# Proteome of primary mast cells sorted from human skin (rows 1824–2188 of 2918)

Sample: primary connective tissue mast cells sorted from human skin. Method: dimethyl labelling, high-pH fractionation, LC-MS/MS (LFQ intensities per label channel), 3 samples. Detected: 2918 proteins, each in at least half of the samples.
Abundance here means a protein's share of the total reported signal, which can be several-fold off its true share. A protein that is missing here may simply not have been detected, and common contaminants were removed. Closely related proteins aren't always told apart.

NDUFB9 (NADH dehydrogenase [ubiquinone] 1 beta subcomplex subunit 9): 20 ppm; PITHD1 (PITH domain-containing protein 1): 20 ppm; JAGN1 (Protein jagunal homolog 1): 20 ppm; SIRPA/SIRPB1 (Tyrosine-protein phosphatase non-receptor type substrate 1): 20 ppm, seen in 2 of 3; VPS18 (Vacuolar protein sorting-associated protein 18 homolog): 20 ppm; NFKB2 (Nuclear factor NF-kappa-B p100 subunit): 20 ppm; STAM (Signal transducing adapter molecule 1): 20 ppm; AMPD2 (AMP deaminase 2): 19 ppm; WASHC4 (WASH complex subunit 4): 19 ppm; MRE11 (Double-strand break repair protein MRE11): 19 ppm; NIPSNAP1 (Protein NipSnap homolog 1): 19 ppm; NDUFA2 (NADH dehydrogenase [ubiquinone] 1 alpha subcomplex subunit 2): 19 ppm; CIAO1 (Probable cytosolic iron-sulfur protein assembly protein CIAO1): 19 ppm.
BAZ1B (Tyrosine-protein kinase BAZ1B): 19 ppm; RAB9A/RAB9B (Ras-related protein Rab-9A): 19 ppm; MGST3 (Glutathione S-transferase 3, mitochondrial): 19 ppm; NFATC2 (Nuclear factor of activated T-cells, cytoplasmic 2): 19 ppm; PRKCE (Protein kinase C epsilon type): 19 ppm; COMMD9 (COMM domain-containing protein 9): 19 ppm; ARHGAP30 (Rho GTPase-activating protein 30): 19 ppm; AIMP2 (Aminoacyl tRNA synthase complex-interacting multifunctional protein 2): 19 ppm; COX7A2L (Cytochrome c oxidase subunit 7A2-like, mitochondrial): 19 ppm; EMC1 (ER membrane protein complex subunit 1): 19 ppm; PHKA2 (Phosphorylase b kinase regulatory subunit alpha, liver isoform): 19 ppm; NUP98 (Nuclear pore complex protein Nup98-Nup96): 19 ppm; MAP2K3 (Dual specificity mitogen-activated protein kinase kinase 3): 19 ppm.
TACC1 (Transforming acidic coiled-coil-containing protein 1): 19 ppm; GNG7 (Guanine nucleotide-binding protein G(I)/G(S)/G(O) subunit gamma-7): 19 ppm; COPS7A (COP9 signalosome complex subunit 7a): 19 ppm; WDR91 (WD repeat-containing protein 91): 19 ppm; GGT1/GGT3P/GGT2P (Glutathione hydrolase 1 proenzyme): 18 ppm, seen in 2 of 3; SNAPIN (SNARE-associated protein Snapin): 18 ppm; FAHD1 (Oxaloacetate tautomerase FAHD1, mitochondrial): 18 ppm; PACS1 (Phosphofurin acidic cluster sorting protein 1): 18 ppm; NDUFB3 (NADH dehydrogenase [ubiquinone] 1 beta subcomplex subunit 3): 18 ppm; HINT2 (Adenosine 5'-monophosphoramidase HINT2): 18 ppm, seen in 2 of 3; TBK1 (Serine/threonine-protein kinase TBK1): 18 ppm; TRAPPC8 (Trafficking protein particle complex subunit 8): 18 ppm; ARMC10 (Armadillo repeat-containing protein 10): 18 ppm.
CARD19 (Caspase recruitment domain-containing protein 19): 18 ppm; PTBP3 (Polypyrimidine tract-binding protein 3): 18 ppm; PELP1 (Proline-, glutamic acid- and leucine-rich protein 1): 18 ppm; SLC17A5 (Sialin): 18 ppm, seen in 2 of 3; CPOX (Oxygen-dependent coproporphyrinogen-III oxidase, mitochondrial): 18 ppm; ABCC1 (Multidrug resistance-associated protein 1): 18 ppm; ANO10 (Anoctamin-10): 18 ppm; LRRC57 (Leucine-rich repeat-containing protein 57): 18 ppm; MPI (Mannose-6-phosphate isomerase): 18 ppm; IRGQ (Immunity-related GTPase family Q protein): 18 ppm; EIF4G2 (Eukaryotic translation initiation factor 4 gamma 2): 18 ppm; TPK1 (Thiamine pyrophosphokinase 1): 18 ppm; AGPAT5 (1-acyl-sn-glycerol-3-phosphate acyltransferase epsilon): 18 ppm.
GRPEL1 (GrpE protein homolog 1, mitochondrial): 18 ppm; BAK1 (Bcl-2 homologous antagonist/killer): 18 ppm; SF1 (Splicing factor 1): 18 ppm; RETREG2 (Reticulophagy regulator 2): 18 ppm; APOO (MICOS complex subunit MIC26): 18 ppm; ILVBL (2-hydroxyacyl-CoA lyase 2): 18 ppm; UTRN (Utrophin): 18 ppm; FIBP (Acidic fibroblast growth factor intracellular-binding protein): 18 ppm, seen in 2 of 3; TMEM126A (Transmembrane protein 126A): 18 ppm; BDH2 (Dehydrogenase/reductase SDR family member 6): 18 ppm; NCEH1 (Neutral cholesterol ester hydrolase 1): 18 ppm; NAPG (Gamma-soluble NSF attachment protein): 18 ppm; PI4KA (Phosphatidylinositol 4-kinase alpha): 17 ppm.
NUP88 (Nuclear pore complex protein Nup88): 17 ppm; EIF2B1 (Translation initiation factor eIF2B subunit alpha): 17 ppm; NDUFV3 (NADH dehydrogenase [ubiquinone] flavoprotein 3, mitochondrial): 17 ppm; SORD (Sorbitol dehydrogenase): 17 ppm; ZNF75CP (Putative zinc finger protein 75C): 17 ppm; NEU1 (Sialidase-1): 17 ppm, seen in 2 of 3; RUFY1 (RUN and FYVE domain-containing protein 1): 17 ppm; MYCBP (c-Myc-binding protein): 17 ppm; ARHGAP17 (Rho GTPase-activating protein 17): 17 ppm; NDRG1 (Protein NDRG1): 17 ppm, seen in 2 of 3; BCKDHA (2-oxoisovalerate dehydrogenase subunit alpha, mitochondrial): 17 ppm; PDE12 (2',5'-phosphodiesterase 12): 17 ppm; APOA1 (Apolipoprotein A-I): 17 ppm.
UGDH (UDP-glucose 6-dehydrogenase): 17 ppm; SMARCA2 (SWI/SNF-related matrix-associated actin-dependent regulator of chromatin subfamily A member 2): 17 ppm; SNRNP40 (U5 small nuclear ribonucleoprotein 40 kDa protein): 17 ppm; BAG1 (BAG family molecular chaperone regulator 1): 17 ppm; RABL6 (Rab-like protein 6): 17 ppm; NDUFB4 (NADH dehydrogenase [ubiquinone] 1 beta subcomplex subunit 4): 17 ppm; ISYNA1 (Inositol-3-phosphate synthase 1): 17 ppm, seen in 2 of 3; GIMAP1 (GTPase IMAP family member 1): 17 ppm; CNOT1 (CCR4-NOT transcription complex subunit 1): 17 ppm; PRRC1 (Protein PRRC1): 17 ppm; GIMAP5 (GTPase IMAP family member 5): 17 ppm; RER1 (Protein RER1): 17 ppm; PBRM1 (Protein polybromo-1): 17 ppm.
RAB33B (Ras-related protein Rab-33B): 17 ppm; RPS10 (Small ribosomal subunit protein eS10): 17 ppm; CMC4 (Cx9C motif-containing protein 4): 17 ppm, seen in 2 of 3; SON (Protein SON): 17 ppm; NDUFS7 (NADH dehydrogenase [ubiquinone] iron-sulfur protein 7, mitochondrial): 17 ppm; CDKN2AIP (CDKN2A-interacting protein): 17 ppm; ACAD9 (Complex I assembly factor ACAD9, mitochondrial): 17 ppm; MYO9B (Unconventional myosin-IXb): 17 ppm; ZC3HAV1 (Zinc finger CCCH-type antiviral protein 1): 17 ppm; DDX21 (Nucleolar RNA helicase 2): 17 ppm; CYP20A1 (Cytochrome P450 20A1): 17 ppm; CATSPER2 (Cation channel sperm-associated protein 2): 17 ppm, seen in 2 of 3; PTTG1IP (Pituitary tumor-transforming gene 1 protein-interacting protein): 16 ppm.
SPG21 (Maspardin): 16 ppm; SEH1L (Nucleoporin SEH1): 16 ppm; SUN1 (SUN domain-containing protein 1): 16 ppm; TRIM47 (E3 ubiquitin-protein ligase TRIM47): 16 ppm; RAB38 (Ras-related protein Rab-38): 16 ppm, seen in 2 of 3; TRIT1 (tRNA dimethylallyltransferase): 16 ppm, seen in 2 of 3; NDUFAB1 (Acyl carrier protein, mitochondrial): 16 ppm; RAB20 (Ras-related protein Rab-20): 16 ppm; FNBP1 (Formin-binding protein 1): 16 ppm; AGL (Glycogen debranching enzyme): 16 ppm; PABPC4 (Polyadenylate-binding protein 4): 16 ppm; ARHGAP4 (Rho GTPase-activating protein 4): 16 ppm; NDUFC2/NDUFC2-KCTD14 (NADH dehydrogenase [ubiquinone] 1 subunit C2): 16 ppm.
TMEM30A (Cell cycle control protein 50A): 16 ppm; RRAS2 (Ras-related protein R-Ras2): 16 ppm; NQO2 (Ribosyldihydronicotinamide dehydrogenase [quinone]): 16 ppm; WDR81 (WD repeat-containing protein 81): 16 ppm; PLD1 (Phospholipase D1): 16 ppm; COMMD10 (COMM domain-containing protein 10): 16 ppm; SEC23IP (SEC23-interacting protein): 16 ppm; ANKFY1 (Rabankyrin-5): 16 ppm; CYBC1 (Cytochrome b-245 chaperone 1): 16 ppm, seen in 2 of 3; SF3B6 (Splicing factor 3B subunit 6): 16 ppm; SLC27A1 (Long-chain fatty acid transport protein 1): 16 ppm; STAT6 (Signal transducer and activator of transcription 6): 16 ppm; PIN1 (Peptidyl-prolyl cis-trans isomerase NIMA-interacting 1): 16 ppm.
MYLK (Myosin light chain kinase, smooth muscle): 16 ppm, seen in 2 of 3; NDUFS6 (NADH dehydrogenase [ubiquinone] iron-sulfur protein 6, mitochondrial): 15 ppm; PLEKHF1 (Pleckstrin homology domain-containing family F member 1): 15 ppm; PCYT1A (Choline-phosphate cytidylyltransferase A): 15 ppm; NRBP1 (Nuclear receptor-binding protein): 15 ppm; MCTS1/MCTS2 (Malignant T-cell-amplified sequence 1): 15 ppm; DARS2 (Aspartate--tRNA ligase, mitochondrial): 15 ppm; DPY19L1 (Protein C-mannosyl-transferase DPY19L1): 15 ppm; HTATSF1 (17S U2 SnRNP complex component HTATSF1): 15 ppm; MRPS22 (Small ribosomal subunit protein mS22): 15 ppm; PIK3R6 (Phosphoinositide 3-kinase regulatory subunit 6): 15 ppm; LGALS9/LGALS9B/LGALS9C (Galectin-9): 15 ppm, seen in 2 of 3; SCIN (Scinderin): 15 ppm, seen in 2 of 3.
WDR13 (WD repeat-containing protein 13): 15 ppm; ADPGK (ADP-dependent glucokinase): 15 ppm; LYPLAL1 (Lysophospholipase-like protein 1): 15 ppm; QKI (KH domain-containing RNA-binding protein QKI): 15 ppm, seen in 2 of 3; SLK (STE20-like serine/threonine-protein kinase): 15 ppm; IFIT1 (Antiviral innate immune response effector IFIT1): 15 ppm; FKBP8 (Peptidyl-prolyl cis-trans isomerase FKBP8): 15 ppm; NSDHL (Sterol-4-alpha-carboxylate 3-dehydrogenase, decarboxylating): 15 ppm; NCLN (BOS complex subunit NCLN): 15 ppm; SH3GLB2 (Endophilin-B2): 15 ppm, seen in 2 of 3; PURB (Transcriptional regulator protein Pur-beta): 15 ppm; LZIC (Protein LZIC): 15 ppm; BTF3 (Transcription factor BTF3): 15 ppm.
PRMT5 (Protein arginine N-methyltransferase 5): 15 ppm; SNRPC (U1 small nuclear ribonucleoprotein C): 15 ppm, seen in 2 of 3; UBXN1 (UBX domain-containing protein 1): 15 ppm; SMARCE1 (SWI/SNF-related matrix-associated actin-dependent regulator of chromatin subfamily E member 1): 15 ppm; APOH (Beta-2-glycoprotein 1): 15 ppm; GBF1 (Golgi-specific brefeldin A-resistance guanine nucleotide exchange factor 1): 15 ppm; RAB5A (Ras-related protein Rab-5A): 15 ppm; NAXD (ATP-dependent (S)-NAD(P)H-hydrate dehydratase): 15 ppm; PSMF1 (Proteasome inhibitor PI31 subunit): 15 ppm; EIF4H (Eukaryotic translation initiation factor 4H): 15 ppm; FABP5 (Fatty acid-binding protein 5): 15 ppm, seen in 2 of 3; MICU1 (Calcium uptake protein 1, mitochondrial): 15 ppm; CLYBL (Citramalyl-CoA lyase, mitochondrial): 15 ppm.
HK2 (Hexokinase-2): 15 ppm; ITGAV (Integrin alpha-V): 15 ppm, seen in 2 of 3; ERLIN1 (Erlin-1): 15 ppm; MBLAC2 (Acyl-coenzyme A thioesterase MBLAC2): 15 ppm; NUP214 (Nuclear pore complex protein Nup214): 15 ppm; TMEM63A (Mechanosensitive cation channel TMEM63A): 14 ppm; DENND4C (DENN domain-containing protein 4C): 14 ppm; PTP4A2/PTP4A1 (Protein tyrosine phosphatase type IVA 2): 14 ppm, seen in 2 of 3; GCLC (Glutamate--cysteine ligase catalytic subunit): 14 ppm, seen in 2 of 3; IL18 (Interleukin-18): 14 ppm; PARVG (Gamma-parvin): 14 ppm, seen in 2 of 3; ATP6AP1 (V-type proton ATPase subunit S1): 14 ppm; PIP4K2B (Phosphatidylinositol 5-phosphate 4-kinase type-2 beta): 14 ppm, seen in 2 of 3.
UFSP2 (Ufm1-specific protease 2): 14 ppm; BABAM1 (BRISC and BRCA1-A complex member 1): 14 ppm; IDI1 (Isopentenyl-diphosphate Delta-isomerase 1): 14 ppm; BACC1 (BPTF-associated chromatin complex component 1): 14 ppm; VPS4A (Vacuolar protein sorting-associated protein 4A): 14 ppm; CUTC (Copper homeostasis protein cutC homolog): 14 ppm, seen in 2 of 3; SVIP (Small VCP/p97-interacting protein): 14 ppm; F11R (Junctional adhesion molecule A): 14 ppm; PPM1B (Protein phosphatase 1B): 14 ppm; ZNF22 (Zinc finger protein 22): 14 ppm; C5AR1 (C5a anaphylatoxin chemotactic receptor 1): 14 ppm; NUP54 (Nucleoporin p54): 14 ppm; COASY (Bifunctional coenzyme A synthase): 14 ppm, seen in 2 of 3.
SF3A3 (Splicing factor 3A subunit 3): 14 ppm; ITPR2 (Inositol 1,4,5-trisphosphate-gated calcium channel ITPR2): 14 ppm; GBA1 (Lysosomal acid glucosylceramidase): 14 ppm; CLIP1 (CAP-Gly domain-containing linker protein 1): 14 ppm; FASN (Fatty acid synthase): 14 ppm; BIN2 (Bridging integrator 2): 14 ppm; VAMP2 (Vesicle-associated membrane protein 2): 14 ppm, seen in 2 of 3; TP53RK (EKC/KEOPS complex subunit TP53RK): 14 ppm; TM9SF4 (Transmembrane 9 superfamily member 4): 14 ppm; GSDMD (Gasdermin-D): 14 ppm; TIMM44 (Mitochondrial import inner membrane translocase subunit TIM44): 14 ppm; PPA1 (Inorganic pyrophosphatase): 14 ppm; PGGT1B (Geranylgeranyl transferase type-1 subunit beta): 14 ppm.
ACADSB (Short/branched chain specific acyl-CoA dehydrogenase, mitochondrial): 14 ppm; SRP68 (Signal recognition particle subunit SRP68): 14 ppm; CPQ (Carboxypeptidase Q): 14 ppm; TM9SF3 (Transmembrane 9 superfamily member 3): 14 ppm, seen in 2 of 3; GOLGB1 (Golgin subfamily B member 1): 14 ppm; GOLGA2 (Golgin subfamily A member 2): 14 ppm; FXN (Frataxin, mitochondrial): 14 ppm; COMT (Catechol O-methyltransferase): 14 ppm, seen in 2 of 3; PHF5A (PHD finger-like domain-containing protein 5A): 14 ppm; ACSF2 (Medium-chain acyl-CoA ligase ACSF2, mitochondrial): 14 ppm, seen in 2 of 3; VPS28 (Vacuolar protein sorting-associated protein 28 homolog): 14 ppm; RPS28 (Small ribosomal subunit protein eS28): 14 ppm, seen in 2 of 3; GFPT1 (Glutamine--fructose-6-phosphate aminotransferase [isomerizing] 1): 14 ppm.
HDHD5 (Haloacid dehalogenase-like hydrolase domain-containing 5): 14 ppm; LPXN (Leupaxin): 14 ppm; TRNT1 (CCA tRNA nucleotidyltransferase 1, mitochondrial): 14 ppm, seen in 2 of 3; CDIPT (CDP-diacylglycerol--inositol 3-phosphatidyltransferase): 14 ppm; FUBP3 (Far upstream element-binding protein 3): 14 ppm; RFC2 (Replication factor C subunit 2): 14 ppm; HTATIP2 (Protein HTATIP2): 14 ppm; PLXNC1 (Plexin-C1): 14 ppm, seen in 2 of 3; PSTPIP1 (Proline-serine-threonine phosphatase-interacting protein 1): 14 ppm, seen in 2 of 3; PPM1F (Protein phosphatase 1F): 14 ppm; RABGGTA (Geranylgeranyl transferase type-2 subunit alpha): 13 ppm; OSGEP (tRNA N6-adenosine threonylcarbamoyltransferase): 13 ppm; CTNNBL1 (Beta-catenin-like protein 1): 13 ppm.
EEFSEC (Selenocysteine-specific elongation factor): 13 ppm; JAK1 (Tyrosine-protein kinase JAK1): 13 ppm; COQ9 (Ubiquinone biosynthesis protein COQ9, mitochondrial): 13 ppm; SHMT1 (Serine hydroxymethyltransferase, cytosolic): 13 ppm; TBC1D13 (TBC1 domain family member 13): 13 ppm; SHPK (Sedoheptulokinase): 13 ppm; NCBP1 (Nuclear cap-binding protein subunit 1): 13 ppm; EMC2 (ER membrane protein complex subunit 2): 13 ppm; MOB2 (MOB kinase activator 2): 13 ppm; CLIP2 (CAP-Gly domain-containing linker protein 2): 13 ppm; CC2D1B (Coiled-coil and C2 domain-containing protein 1B): 13 ppm; EPS15 (Epidermal growth factor receptor substrate 15): 13 ppm; ELOVL1 (Very long chain fatty acid elongase 1): 13 ppm.
GHITM (Growth hormone-inducible transmembrane protein): 13 ppm; SNX27 (Sorting nexin-27): 13 ppm; BRD4 (Bromodomain-containing protein 4): 13 ppm; SCPEP1 (Retinoid-inducible serine carboxypeptidase): 13 ppm; RPL38 (Large ribosomal subunit protein eL38): 13 ppm, seen in 2 of 3; ACTR10 (Actin-related protein 10): 13 ppm; DDX27 (Probable ATP-dependent RNA helicase DDX27): 13 ppm; USP39 (Ubiquitin carboxyl-terminal hydrolase 39): 13 ppm; ALG5 (Dolichyl-phosphate beta-glucosyltransferase): 13 ppm; SLC2A13 (Proton myo-inositol cotransporter): 13 ppm; PPP1R12A (Protein phosphatase 1 regulatory subunit 12A): 13 ppm, seen in 2 of 3; CMBL (Carboxymethylenebutenolidase homolog): 13 ppm; VPS37B (Vacuolar protein sorting-associated protein 37B): 13 ppm.
GRIPAP1 (GRIP1-associated protein 1): 13 ppm; HACD2 (Very-long-chain (3R)-3-hydroxyacyl-CoA dehydratase 2): 13 ppm; NUDT3 (Diphosphoinositol polyphosphate phosphohydrolase 1): 13 ppm; DUSP23 (Dual specificity protein phosphatase 23): 13 ppm; PPP5C (Serine/threonine-protein phosphatase 5): 13 ppm; PAXBP1 (PAX3- and PAX7-binding protein 1): 13 ppm; SAFB2 (Scaffold attachment factor B2): 13 ppm; PRXL2A (Peroxiredoxin-like 2A): 13 ppm; SIGMAR1 (Sigma non-opioid intracellular receptor 1): 13 ppm; THEM6 (Protein THEM6): 13 ppm; FER (Tyrosine-protein kinase Fer): 13 ppm, seen in 2 of 3; WIPI2 (WD repeat domain phosphoinositide-interacting protein 2): 13 ppm; REXO2 (Oligoribonuclease, mitochondrial): 12 ppm.
PRKRA (Interferon-inducible double-stranded RNA-dependent protein kinase activator A): 12 ppm, seen in 2 of 3; BLOC1S1 (Biogenesis of lysosome-related organelles complex 1 subunit 1): 12 ppm; SRP72 (Signal recognition particle subunit SRP72): 12 ppm; CRLF3 (Cytokine receptor-like factor 3): 12 ppm, seen in 2 of 3; TRAPPC9 (Trafficking protein particle complex subunit 9): 12 ppm; ARHGEF11 (Rho guanine nucleotide exchange factor 11): 12 ppm, seen in 2 of 3; TOMM22 (Mitochondrial import receptor subunit TOM22 homolog): 12 ppm; PLP2 (Proteolipid protein 2): 12 ppm, seen in 2 of 3; ATP1B1 (Sodium/potassium-transporting ATPase subunit beta-1): 12 ppm, seen in 2 of 3; TBC1D24 (TBC1 domain family member 24): 12 ppm; CSTF2 (Cleavage stimulation factor subunit 2): 12 ppm; MLYCD (Malonyl-CoA decarboxylase, mitochondrial): 12 ppm; SELENOF (Selenoprotein F): 12 ppm.
SNX17 (Sorting nexin-17): 12 ppm; SMCHD1 (Structural maintenance of chromosomes flexible hinge domain-containing protein 1): 12 ppm; WDR37 (WD repeat-containing protein 37): 12 ppm; BOD1L1 (Biorientation of chromosomes in cell division protein 1-like 1): 12 ppm; NSUN5 (28S rRNA (cytosine-C(5))-methyltransferase): 12 ppm, seen in 2 of 3; SEC63 (Translocation protein SEC63 homolog): 12 ppm; SPART (Spartin): 12 ppm; MPC2 (Mitochondrial pyruvate carrier 2): 12 ppm; NDUFA13 (NADH dehydrogenase [ubiquinone] 1 alpha subcomplex subunit 13): 12 ppm, seen in 2 of 3; SEC16A (Protein transport protein Sec16A): 12 ppm; PTPN7 (Tyrosine-protein phosphatase non-receptor type 7): 12 ppm; SFXN1 (Sideroflexin-1): 12 ppm; GABPA (GA-binding protein alpha chain): 12 ppm.
VPS33A (Vacuolar protein sorting-associated protein 33A): 12 ppm; TCERG1 (Transcription elongation regulator 1): 12 ppm; CMPK2 (UMP-CMP kinase 2, mitochondrial): 12 ppm; NEXN (Nexilin): 12 ppm, seen in 2 of 3; TACO1 (Translational activator of cytochrome c oxidase 1): 12 ppm, seen in 2 of 3; ARFIP1 (Arfaptin-1): 12 ppm; RPL21 (Large ribosomal subunit protein eL21): 12 ppm, seen in 2 of 3; COMMD7 (COMM domain-containing protein 7): 12 ppm; PDXDC1 (Pyridoxal-dependent decarboxylase domain-containing protein 1): 12 ppm; OTULINL (Inactive ubiquitin thioesterase OTULINL): 12 ppm; RHOT2 (Mitochondrial Rho GTPase 2): 12 ppm; MTX1 (Metaxin-1): 12 ppm; ADISSP (Adipose-secreted signaling protein): 12 ppm.
LAMTOR4 (Ragulator complex protein LAMTOR4): 12 ppm; ISOC2 (Isochorismatase domain-containing protein 2): 12 ppm; TIAL1 (Nucleolysin TIAR): 12 ppm, seen in 2 of 3; PAPSS1 (Bifunctional 3'-phosphoadenosine 5'-phosphosulfate synthase 1): 12 ppm; CD84 (SLAM family member 5): 12 ppm; HBG1 (Hemoglobin subunit gamma-1): 12 ppm, seen in 2 of 3; SEPTIN8 (Septin-8): 12 ppm, seen in 2 of 3; ARGLU1 (Arginine and glutamate-rich protein 1): 12 ppm; FAM162A (Protein FAM162A): 12 ppm; CBR4 (3-oxoacyl-[acyl-carrier-protein] reductase): 12 ppm; POLR2C (DNA-directed RNA polymerase II subunit RPB3): 12 ppm; TSC22D4 (TSC22 domain family protein 4): 12 ppm, seen in 2 of 3; SLC8A3 (Sodium/calcium exchanger 3): 11 ppm.
KLC1 (Kinesin light chain 1): 11 ppm; CLASP2 (CLIP-associating protein 2): 11 ppm; PEX19/DCAF8 (Peroxisomal biogenesis factor 19): 11 ppm; RSL1D1 (Ribosomal L1 domain-containing protein 1): 11 ppm; HIKESHI (Protein Hikeshi): 11 ppm, seen in 2 of 3; MTX2 (Metaxin-2): 11 ppm, seen in 2 of 3; PAG1 (Phosphoprotein associated with glycosphingolipid-enriched microdomains 1): 11 ppm; SSH3 (Protein phosphatase Slingshot homolog 3): 11 ppm, seen in 2 of 3; TAF15 (TATA-binding protein-associated factor 2N): 11 ppm; THOC6 (THO complex subunit 6): 11 ppm; MCCC1 (Methylcrotonoyl-CoA carboxylase subunit alpha, mitochondrial): 11 ppm; TUBB6 (Tubulin beta-6 chain): 11 ppm; AHSA1 (Activator of 90 kDa heat shock protein ATPase homolog 1): 11 ppm.
UBAP2L (Ubiquitin-associated protein 2-like): 11 ppm, seen in 2 of 3; NR2C2 (Nuclear receptor subfamily 2 group C member 2): 11 ppm; TXLNA (Alpha-taxilin): 11 ppm, seen in 2 of 3; PRKACA (cAMP-dependent protein kinase catalytic subunit alpha): 11 ppm, seen in 2 of 3; MIX23 (Protein MIX23): 11 ppm; LYST (Lysosomal-trafficking regulator): 11 ppm; CDKN2C (Cyclin-dependent kinase 4 inhibitor C): 11 ppm, seen in 2 of 3; NBEA (Neurobeachin): 11 ppm, seen in 2 of 3; AP2S1 (AP-2 complex subunit sigma): 11 ppm, seen in 2 of 3; IRAG2 (Inositol 1,4,5-triphosphate receptor associated 2): 11 ppm; EIF4B (Eukaryotic translation initiation factor 4B): 11 ppm; TMLHE (Trimethyllysine dioxygenase, mitochondrial): 11 ppm, seen in 2 of 3; TOR1AIP2 (Torsin-1A-interacting protein 2): 11 ppm.
SRP54 (Signal recognition particle subunit SRP54): 11 ppm; COPS8 (COP9 signalosome complex subunit 8): 11 ppm, seen in 2 of 3; PSMB10 (Proteasome subunit beta type-10): 11 ppm; ARL3 (ADP-ribosylation factor-like protein 3): 11 ppm; DAZAP1 (DAZ-associated protein 1): 11 ppm; PDP1 ([Pyruvate dehydrogenase [acetyl-transferring]]-phosphatase 1, mitochondrial): 11 ppm, seen in 2 of 3; IMPACT (Protein IMPACT): 11 ppm; RMDN3 (Regulator of microtubule dynamics protein 3): 11 ppm; COPG2 (Coatomer subunit gamma-2): 11 ppm, seen in 2 of 3; BLOC1S3 (Biogenesis of lysosome-related organelles complex 1 subunit 3): 11 ppm, seen in 2 of 3; SNF8 (Vacuolar-sorting protein SNF8): 11 ppm; ZCCHC17 (Zinc finger CCHC domain-containing protein 17): 11 ppm, seen in 2 of 3; RAB24 (Ras-related protein Rab-24): 11 ppm.
GRAMD4 (GRAM domain-containing protein 4): 11 ppm, seen in 2 of 3.